**Cavia porcellus CSTF2T, RRM domain-containing protein [H0V2L1]**

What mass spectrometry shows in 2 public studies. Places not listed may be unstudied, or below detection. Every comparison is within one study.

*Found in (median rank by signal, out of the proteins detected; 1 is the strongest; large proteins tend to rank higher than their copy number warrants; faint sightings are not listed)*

- retina; no. 970 of 6600 (1 study)
- choroid; no. 4200 of 6700 (1 study)

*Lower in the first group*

- left ventricle free wall of guinea pig hearts | aortic constriction plus isoproterenol heart failure vs sham control | 1.3× (n=4)